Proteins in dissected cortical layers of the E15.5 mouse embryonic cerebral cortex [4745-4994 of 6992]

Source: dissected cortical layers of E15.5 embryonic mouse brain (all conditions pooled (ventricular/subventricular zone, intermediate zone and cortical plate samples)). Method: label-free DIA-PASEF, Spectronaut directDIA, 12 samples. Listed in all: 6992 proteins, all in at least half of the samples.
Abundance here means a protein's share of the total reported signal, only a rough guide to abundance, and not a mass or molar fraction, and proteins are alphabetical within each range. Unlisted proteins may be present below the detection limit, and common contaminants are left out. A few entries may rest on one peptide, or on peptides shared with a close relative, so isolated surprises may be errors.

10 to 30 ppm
• 2700097O09Rik [Q6PGK3]
• 5730455P16Rik [Q9CYI0]
• 8030462N17Rik [Q0VAW6]
• Aagab [Q8R2R3]
• Abhd17c [Q8VCV1]
• Abi3 [Q8BYZ1]
• Acap3 [A2ADA6]
• Acsbg1 [Q99PU5]
• Acsf3 [Q3URE1]
• Adgrb1 [Q3UHD1]
• Aftph [Q80WT5]
• Ahctf1 [Q8CJF7]
• Ahdc1 [Q6PAL7]
• Alkbh3 [Q8K1E6]
• Ankrd13a [Q80UP5]
• Arfgef3 [Q3UGY8]
• Arx [O35085]
• Ate1 [Q9Z2A5]
• Atp1a4 [Q9WV27]
• Atp6v0a2 [P15920]
• Atpaf2 [Q91YY4]
• Bag2 [Q91YN9]
• Bak1 [O08734]
• Bhlhe22 [Q8C6A8]
• Brat1 [Q8C3R1]
• Brf1 [Q8CFK2]
• Camk4 [P08414]
• Ccdc28b [Q8CEG5]
• Ccdc90b [Q8C3X2]
• Cd1d1 [A0A0R4J090]
• Cd81 [P35762]
• Cdk11b [P24788]
• Celsr3 [Q91ZI0]
• Cenpv [Q9CXS4]
• Cep41 [Q99NF3]
• Cep97 [Q9CZ62]
• Cfap418 [Q3UJP5]
• Chchd5 [Q9CQP3]
• Clcn3 [A0A6Q6Q7B9]
• Clcn4 [Q61418]
• Cmtm4 [Q8CJ61]
• Cnnm4 [Q69ZF7]
• Cox15 [Q8BJ03]
• Crym [O54983]
• Csdc2 [Q91YQ3]
• Csnk1g1 [Q8BTH8]
• Cyb5r4 [Q3TDX8]
• D030056L22Rik [Q8VCE4]
• Dchs1 [E9PVD3]
• Ddr1 [Q03146]
• Dgki [D3YWQ0]
• Dmtn [Q9WV69]
• Dnaaf10 [Q8BGF3]
• Dnajb12 [Q9QYI4]
• Dnttip2 [Q8R2M2]
• Dock3 [Q8CIQ7]
• Dpp7 [Q9ET22]
• Dzip3 [Q7TPV2]
• Edem3 [Q2HXL6]
• Emb [P21995]
• Eno2 [P17183]
• Ercc2 [O08811]
• Fam118b [Q8C569]
• Fam131b [Q3TY60]
• Fam234b [Q8BYI8]
• Fam241a [Q9CZL2]
• Fchsd2 [Q3USJ8]
• Fgfr1 [P16092]
• Fkbp10 [Q61576]
• Fnbp1 [Q80TY0]
• Gabra3 [P26049]
• Galm [Q8K157]
• Gatb [Q99JT1]
• Gfm2 [Q8R2Q4]
• Gga2 [Q6P5E6]
• Gna12 [P27600]
• Gnl3l [Q6PGG6]
• Gopc [Q8BH60]
• Gorab [Q8BRM2]
• Gpat4 [Q8K2C8]
• Gpn3 [Q9D3W4]
• Gprasp1 [Q5U4C1]
• Gprasp3 [Q6PB60]
• Gria3 [B0QZW1]
• Grik2 [P39087]
• Grpel2 [O88396]
• Haus5 [Q9D786]
• Hdac8 [Q8VH37]
• Hdhd3 [Q9CYW4]
• Hif1an [Q8BLR9]
• Hirip3 [Q8BLH7]
• Hmg20b [Q9Z104]
• Ids [Q08890]
• Ift122 [Q6NWV3]
• Ift46 [Q9DB07]
• Igkv10-96 [P01644]
• Ilvbl [Q8BU33]
• Inpp5f [Q8CDA1]
• Itgb8 [Q0VBD0]
• Jmjd7 [P0C872]
• Kcnj11 [Q61743]
• Kctd5 [Q8VC57]
• Kdm2b [Q6P1G2]
• Klhl25 [Q8R2P1]
• Kntc1 [Q8C3Y4]
• Krtcap2 [Q5RL79]
• Kyat3 [Q71RI9]
• Ldlr [P35951]
• Limk1 [P53668]
• Lrfn4 [Q80XU8]
• Lrrc4c [Q8C031]
• Lxn [P70202]
• Maip1 [Q8BHE8]
• Marchf6 [Q6ZQ89]
• Mau2 [Q9D2X5]
• Maz [A0A0U1RNL9]
• Me1 [P06801]
• Med9 [Q8VCS6]
• Mfap1a/Mfap1b [C0HKD8]
• Mfn1 [Q811U4]
• Mkrn2 [Q9ERV1]
• Mmp14 [P53690]
• Mon1b [Q8BMQ8]
• Morc3 [F7BJB9]
• Mphosph6 [Q9D1Q1]
• Mrc2 [Q64449]
• Mrpl35 [Q9CQL6]
• Mrpl46 [Q9EQI8]
• Mtcl1 [Q3UHU5]
• Mtmr1 [Q9Z2C4]
• Mtres1 [Q9CQF4]
• Naa40 [Q8VE10]
• Nbn [Q9R207]
• Nfx1 [B1AY10]
• Nfya [P23708]
• Nhp2 [Q9CRB2]
• Nkain1 [Q9D035]
• Nrp1 [P97333]
• Obsl1 [D3YYU8]
• Orc4 [O88708]
• Pank2 [Q7M753]
• Paox [Q8C0L6]
• Pcdh8 [Q7TSK3]
• Pdlim5 [Q8CI51]
• Pdxk [Q8K183]
• Pdzd11 [Q9CZG9]
• Pex10 [B1AUE5]
• Pex13 [Q9D0K1]
• Phf24 [Q80TL4]
• Phrf1 [A6H619]
• Pigk [Q9CXY9]
• Pigu [Q8K358]
• Pja1 [O55176]
• Pknox2 [Q8BG99]
• Plcl1 [Q3USB7]
• Plod1 [Q9R0E2]
• Ppp1r11 [Q8K1L5]
• Ppp2r5a [Q6PD03]
• Prkrip1 [Q9CWV6]
• Prnp [P04925]
• Protein C19orf12 homolog (Q8WUR0)
• UPF0449 protein C19orf25 homolog (Q9D7E4)
• Rab11fip5 [A0A0N4SW73]
• Rabl2 [E9Q9D5]
• Rabl3 [Q9D4V7]
• Rasa3 [Q60790]
• Rb1cc1 [Q9ESK9]
• Rcbtb1 [A0A0R4J025]
• Riox2 [Q8CD15]
• Ripk1 [Q60855]
• Rpap1 [Q80TE0]
• Rpe [Q8VEE0]
• Rpf2 [Q9JJ80]
• Rpia [P47968]
• Rps6ka1 [P18653]
• Rtl8b [Q9D1F0]
• Rxrb [P28704]
• Scamp4 [Q9JKV5]
• Scnm1 [Q8K136]
• Sdf2 [Q9DCT5]
• Sec22a [Q8BH47]
• Selenow [P63300]
• Senp8 [Q9D2Z4]
• Serpinb6 [Q60854]
• Serpinc1 [P32261]
• Sh2b2 [Q9JID9]
• Sh3bgrl2 [Q8BG73]
• Shb [Q6PD21]
• Sirpa [P97797]
• Slitrk1 [Q810C1]
• Smg6 [P61406]
• Smpdl3b [P58242]
• Sox2 [Q60I23]
• Spart [Q8R1X6]
• Spock1 [Q6DIC9]
• Stk25 [Q9Z2W1]
• Stx17 [Q9D0I4]
• Suz12 [Q80U70]
• Tacc3 [Q9JJ11]
• Taf10 [Q8K0H5]
• Taf12 [Q8VE65]
• Tasor [Q69ZR9]
• Tbk1 [Q9WUN2]
• Tbl1x [Q9QXE7]
• Tbl3 [Q8C4J7]
• Tfam [P40630]
• Tfdp1 [Q08639]
• Thada [A8C756]
• Tma16 [Q9CR02]
• Tmed5 [Q9CXE7]
• Tmem223 [Q9CQE2]
• Tmem237 [Q3V0J1]
• Tmf1 [B9EKI3]
• Toe1 [Q9D2E2]
• Tomm40l [Q9CZR3]
• Tor2a [Q8R1J9]
• Trappc2 [Q9CQP2]
• Trappc9 [Q3U0M1]
• Trim9 [Q8C7M3]
• Triobp [Q99KW3]
• Trmu [Q9DAT5]
• Tsen15 [G3X8S8]
• Ttbk1 [Q6PCN3]
• Ttc4 [Q8R3H9]
• Ttpal [Q9D3D0]
• Tusc2 [Q9WVF8]
• Tut1 [Q8R3F9]
• Ube2g2 [P60605]
• Ube2j2 [Q6P073]
• Ubtf [P25976]
• Ugcg [O88693]
• Uri1 [Q3TLD5]
• Utp25 [Q8BTT6]
• Vldlr [P98156]
• Vps8 [Q0P5W1]
• Vti1a [O89116]
• Wdhd1 [P59328]
• Wdr20 [Q3UWE6]
• Xxylt1 [Q3U4G3]
• Yju2 [Q9D6J3]
• Zc3hav1l [Q8BFR1]
• Zcchc3 [Q8BPK2]
• Zfand1 [Q8BFR6]
• Zfp442 [A0A087WR27]
• Zfp512b [B7ZCR6]
• Zfp60 [P16374]
• Zfyve1 [Q810J8]
• Znf22 [Q9ERU3]
• Znf593 [Q9DB42]
• Znf830 [Q8R1N0]